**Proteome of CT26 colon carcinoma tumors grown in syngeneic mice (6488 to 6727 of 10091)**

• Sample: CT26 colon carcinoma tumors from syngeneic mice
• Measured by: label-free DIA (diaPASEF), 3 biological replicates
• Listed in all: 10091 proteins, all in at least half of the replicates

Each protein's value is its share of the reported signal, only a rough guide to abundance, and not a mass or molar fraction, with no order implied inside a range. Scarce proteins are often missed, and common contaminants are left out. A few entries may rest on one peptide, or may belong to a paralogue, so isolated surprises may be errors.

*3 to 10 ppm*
ATP-binding cassette sub-family C member 2 (Abcc2); Alpha/beta hydrolase domain-containing protein 17A (Abhd17a); Adrenocortical dysplasia protein (Acd); Acetyl-coenzyme A synthetase 2-like, mitochondrial (Acss1); Actin-related protein 8 (Actr8); Adenylate cyclase type 5 (Adcy5); Adenylate cyclase type 7 (Adcy7); Adenylate cyclase type 9 (Adcy9); Actin filament-associated protein 1-like 1 (Afap1l1); Adenylate kinase isoenzyme 5 (Ak5); Alsin (Als2); AP-4 complex subunit beta-1 (Ap4b1); AP-5 complex subunit zeta-1 (Ap5z1); Rho GTPase-activating protein 15 (Arhgap15); Rho guanine nucleotide exchange factor 18 (Arhgef18); AT-rich interactive domain-containing protein 4B (Arid4b); ARL14 effector protein (Arl14ep); ADP-ribosylation factor-like protein 15 (Arl15); Autophagy-related protein 2 homolog B (Atg2b); Polyamine-transporting ATPase 13A3 (Atp13a3).
Plasma membrane calcium-transporting ATPase 4 (Atp2b4); Breast cancer anti-estrogen resistance protein 3 homolog (Bcar3); Bromodomain and PHD finger-containing protein 3 (Brpf3); Probetacellulin (Btc); Carbonic anhydrase 13 (Ca13); Coiled-coil domain-containing protein 158 (Ccdc158); Coiled-coil domain-containing protein 88B (Ccdc88b); CMRF35-like molecule 8 (Cd300a); T-lymphocyte activation antigen CD80 (Cd80); Hsp90 co-chaperone Cdc37-like 1 (Cdc37l1); Cell division control protein 45 homolog (Cdc45); Sororin (Cdca5); Cyclin-dependent kinase 8 (Cdk8); Major centromere autoantigen B (Cenpb); Centrosomal protein of 170 kDa protein B (Cep170b); Centrosomal protein of 41 kDa (Cep41); Liver carboxylesterase 1 (Ces1); Centrin-1 (Cetn1); Cyclic GMP-AMP synthase (Cgas); Chromodomain-helicase-DNA-binding protein 6 (Chd6).
Rab proteins geranylgeranyltransferase component A 2 (Chml); Chondroitin sulfate synthase 2 (Chpf); Carbohydrate sulfotransferase 12 (Chst12); Chromosome transmission fidelity protein 8 homolog (Chtf8); C-type lectin domain family 2 member I (Clec2i); C-Maf-inducing protein (Cmip); Chemerin-like receptor 1 (Cmklr1); Coilin (Coil); 4-hydroxybenzoate polyprenyltransferase, mitochondrial (Coq2); Cytochrome c oxidase subunit 4 isoform 2, mitochondrial (Cox4i2); Probable carboxypeptidase X1 (Cpxm1); CBP80/20-dependent translation initiation factor (Ctif); Catenin alpha-2 (Ctnna2); CWF19-like protein 2 (Cwf19l2); Cytochrome P450 1B1 (Cyp1b1); CYFIP-related Rac1 interactor A (Cyria); DDB1- and CUL4-associated factor 5 (Dcaf5); DENN domain-containing protein 1A (Dennd1a); DENN domain-containing protein 2A (Dennd2a); GATOR1 complex protein DEPDC5 (Depdc5).
Dehydrogenase/reductase SDR family member 11 (Dhrs11); DnaJ homolog subfamily B member 14 (Dnajb14); Docking protein 2 (Dok2); Dipeptidase 2 (Dpep2); Diphthine--ammonia ligase (Dph6); Ribonuclease 3 (Drosha); D-aminoacyl-tRNA deacylase 2 (Dtd2); Dual specificity protein phosphatase 19 (Dusp19); Elongin-A (Eloa); Endonuclease G, mitochondrial (Endog); DNA excision repair protein ERCC-5 (Ercc5); ETS domain-containing transcription factor ERF (Erf); Ethanolamine kinase 1 (Etnk1); Exostosin-1 (Ext1); Phenylalanine--tRNA ligase, mitochondrial (Fars2); Formin-like protein 3 (Fmnl3); Protein FosB (Fosb); 40S small subunit processome assembly factor 1 (Fsaf1); GATA zinc finger domain-containing protein 1 (Gatad1); Beta-1,3-galactosyl-O-glycosyl-glycoprotein beta-1,6-N-acetylglucosaminyltransferase (Gcnt1).
Gem-associated protein 6 (Gemin6); Guided entry of tail-anchored proteins factor 1 (Get1); GTPase IMAP family member 9 (Gimap9); GPN-loop GTPase 3 (Gpn3); GSK3B-interacting protein (Gskip); Putative GTP-binding protein 6 (Gtpbp6); Histidine ammonia-lyase (Hal); Proheparin-binding EGF-like growth factor (Hbegf); Hypoxia-inducible factor 1-alpha inhibitor (Hif1an); SWI/SNF-related matrix-associated actin-dependent regulator of chromatin subfamily E member 1-related (Hmg20b); Histamine N-methyltransferase (Hnmt); Homer protein homolog 3 (Homer3); 11-beta-hydroxysteroid dehydrogenase 1 (Hsd11b1); HSPB1-associated protein 1 (Hspbap1); Interferon-induced protein with tetratricopeptide repeats 2 (Ifit2); Insulin-like growth factor-binding protein complex acid labile subunit (Igfals); Insulin-like growth factor-binding protein 7 (Igfbp7); DNA-binding protein Ikaros (Ikzf1); Inhibitor of growth protein 5 (Ing5); Phosphatidylinositide phosphatase SAC2 (Inpp5f).
Interferon regulatory factor 5 (Irf5); Katanin p60 ATPase-containing subunit A-like 1 (Katnal1); Kelch repeat and BTB domain-containing protein 4 (Kbtbd4); Lysine-specific demethylase 3A (Kdm3a); Kelch domain-containing protein 8A (Klhdc8a); Kelch-like protein 22 (Klhl22); Outer kinetochore KNL1 complex subunit KNL1 (Knl1); Lethal(3)malignant brain tumor-like protein 3 (L3mbtl3); Purine nucleoside phosphorylase LACC1 (Lacc1); LIM and cysteine-rich domains protein 1 (Lmcd1); LRRN4 C-terminal-like protein (Lrrn4cl); Lymphocyte antigen 6G (Ly6g); Leucine-zipper-like transcriptional regulator 1 (Lztr1); Mitogen-activated protein kinase kinase kinase 7 (Map3k7); MAP7 domain-containing protein 3 (Map7d3); MAPK-interacting and spindle-stabilizing protein-like (Mapk1ip1l); Meiosis regulator and mRNA stability factor 1 (Marf1); Metallo-beta-lactamase domain-containing protein 1 (Mblac1); Mediator of RNA polymerase II transcription subunit 12 (Med12); Mediator of RNA polymerase II transcription subunit 13 (Med13).
Mediator of RNA polymerase II transcription subunit 28 (Med28); tRNA N(3)-cytidine methyltransferase METTL6 (Mettl6); Alpha-1,3-mannosyl-glycoprotein 4-beta-N-acetylglucosaminyltransferase B (Mgat4b); Alpha-1,6-mannosylglycoprotein 6-beta-N-acetylglucosaminyltransferase A (Mgat5); E3 ubiquitin-protein ligase MGRN1 (Mgrn1); Large ribosomal subunit protein bL33m (Mrpl33); DNA mismatch repair protein Msh3 (Msh3); E3 ubiquitin-protein ligase MSL2 (Msl2); Bifunctional methylenetetrahydrofolate dehydrogenase/cyclohydrolase 2, mitochondrial (Mthfd2l); Mitochondrial translation release factor in rescue (Mtrfr); H/ACA ribonucleoprotein complex non-core subunit NAF1 (Naf1); Nuclear receptor coactivator 2 (Ncoa2); Merlin (Nf2); Nuclear factor of activated T-cells, cytoplasmic 2 (Nfatc2); Nuclear factor 1 B-type (Nfib); NHS-like protein 3 (Nhsl3); NF-kappa-B-activating protein (Nkap); Nephrocystin-1 (Nphp1); Nuclear receptor 2C2-associated protein (Nr2c2ap); Nuclear exosome regulator NRDE2 (Nrde2).
Histone-lysine N-methyltransferase NSD3 (Nsd3); 2'-5'-oligoadenylate synthase 2 (Oas2); tRNA N6-adenosine threonylcarbamoyltransferase, mitochondrial (Osgepl1); Ig kappa chain V-III region PC 3741/TEPC 111 (P01660); Ig heavy chain V region 36-60 (P01823); H-2 class II histocompatibility antigen, E-K alpha chain (P04224); PAN2-PAN3 deadenylation complex catalytic subunit Pan2 (Pan2); Peroxisomal membrane protein 11A (Pex11a); Peroxisomal biogenesis factor 19 (Pex19); Peroxisome assembly protein 26 (Pex26); Peroxisomal ATPase PEX6 (Pex6); N-acetylmuramoyl-L-alanine amidase (Pglyrp2); Polyhomeotic-like protein 3 (Phc3); PHD finger protein 11A (Phf11a); Glucosaminyl-phosphatidylinositol-acyltransferase PIGW (Pigw); Phosphoinositide 3-kinase regulatory subunit 6 (Pik3r6); PITH domain-containing protein 1 (Pithd1); Membrane-associated tyrosine- and threonine-specific cdc2-inhibitory kinase (Pkmyt1); Pleckstrin homology domain-containing family A member 4 (Plekha4); Plexin-D1 (Plxnd1).
Phosphomannomutase 1 (Pmm1); Pyridoxine-5'-phosphate oxidase (Pnpo); DNA-directed RNA polymerase III subunit RPC4 (Polr3d); Serine/threonine-protein phosphatase with EF-hands 1 (Ppef1); RING-type E3 ubiquitin-protein ligase PPIL2 (Ppil2); Protease-associated domain-containing protein 1 (Pradc1); Neurotrypsin (Prss12); Proteasome assembly chaperone 3 (Psmg3); E3 ubiquitin-protein ligase RAD18 (Rad18); Retinoic acid receptor beta (Rarb); Retinoblastoma-associated protein (Rb1); ATP-dependent DNA helicase Q1 (Recql); Ribonuclease H2 subunit C (Rnaseh2c); Ribonuclease T2-A (Rnaset2a/Rnaset2b); RING finger protein 11 (Rnf11); E3 ubiquitin-protein ligase RNF26 (Rnf26); Arginine/serine-rich coiled-coil protein 2 (Rsrc2); Protein S100-A1 (S100a1); Histone deacetylase complex subunit SAP30L (Sap30l); Sterol regulatory element-binding protein cleavage-activating protein (Scap).
Scinderin (Scin); Semaphorin-7A (Sema7a); Plasminogen activator inhibitor 1 (Serpine1); SH2B adapter protein 1 (Sh2b1); SH3 domain-binding protein 2 (Sh3bp2); SH3 and PX domain-containing protein 2A (Sh3pxd2a); SID1 transmembrane family member 2 (Sidt2); Signal-induced proliferation-associated 1-like protein 2 (Sipa1l2); Solute carrier family 22 member 21 (Slc22a21/Slc22a5); Solute carrier family 25 member 16 (Slc25a16); Solute carrier family 25 member 45 (Slc25a45); Solute carrier family 2, facilitated glucose transporter member 6 (Slc2a6); Small acidic protein (Smap); Small integral membrane protein 14 (Smim14); Small integral membrane protein 29 (Smim29); Sphingomyelin phosphodiesterase 3 (Smpd3); U11/U12 small nuclear ribonucleoprotein 25 kDa protein (Snrnp25); Sorting nexin-14 (Snx14); Sorting nexin-24 (Snx24); Transcription factor SOX-2 (Sox2).
Transcription factor PU.1 (Spi1); Spindle and centriole-associated protein 1 (Spice1); Protein sprouty homolog 2 (Spry2); Suppressor of tumorigenicity 7 protein (St7); StAR-related lipid transfer protein 5 (Stard5); Double-stranded RNA-binding protein Staufen homolog 2 (Stau2); Serine/threonine-protein kinase STK11 (Stk11); Syntaxin-11 (Stx11); KICSTOR complex protein SZT2 (Szt2); Transcription initiation factor TFIID subunit 8 (Taf8); Ribosome quality control complex subunit TCF25 (Tcf25); Transcriptional enhancer factor TEF-1 (Tead1); Transcriptional enhancer factor TEF-4 (Tead2); Transcriptional enhancer factor TEF-5 (Tead3); Alpha-globin transcription factor CP2 (Tfcp2); Tissue factor pathway inhibitor (Tfpi); Homeobox protein TGIF2 (Tgif2); Transducin-like enhancer protein 3 (Tle3); Transmembrane 7 superfamily member 3 (Tm7sf3); Meckelin (Tmem67).
DGAT1/2-independent enzyme synthesizing storage lipids (Tmem68); Tumor necrosis factor receptor superfamily member 9 (Tnfrsf9); Tonsoku-like protein (Tonsl); E3 ubiquitin-protein ligase TRIM65 (Trim65); Twinkle mtDNA helicase (Twnk); UBX domain-containing protein 8 (Ubxn8); Putative E3 ubiquitin-protein ligase UNKL (Unkl); Ubiquitin carboxyl-terminal hydrolase 3 (Usp3); Vesicle-associated membrane protein 5 (Vamp5); Visinin-like protein 1 (Vsnl1/Hpcal4); Actin nucleation-promoting factor WAS (Was); WD repeat-containing protein 37 (Wdr37); WD repeat-containing protein 54 (Wdr54); Winged helix repair factor 1 (Whr1); Telomerase Cajal body protein 1 (Wrap53); E3 ubiquitin-protein ligase XIAP (Xiap); DNA repair protein complementing XP-C cells homolog (Xpc); Zinc finger E-box-binding homeobox 1 (Zeb1); Zinc finger protein 318 (Znf318); Zinc finger protein 787 (Znf787).